## Sus scrofa INPP5A, inositol-polyphosphate 5-phosphatase

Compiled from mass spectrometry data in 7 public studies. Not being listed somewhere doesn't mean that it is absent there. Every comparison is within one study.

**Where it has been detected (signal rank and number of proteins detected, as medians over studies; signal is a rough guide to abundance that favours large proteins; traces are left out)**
* artery  rank 940 of 2100 (1 study)
* pituitary gland  rank 2700 of 6400 (1 study)
* anterior pituitary cells  rank 2800 of 6400 (1 study)
* caudate nucleus  rank 2600 of 5100 (1 study)
* cerebral cortex  rank 2500 of 4600 (1 study)
* left ventricle  rank 2700 of 5000 (1 study)
* left atrium  rank 2800 of 5200 (1 study)
* right atrium  rank 2800 of 5200 (1 study)
* right ventricle  rank 2900 of 5000 (1 study)
* lung  rank 2700 of 4600 (1 study)
* lung  rank 3300 of 6100 (1 study)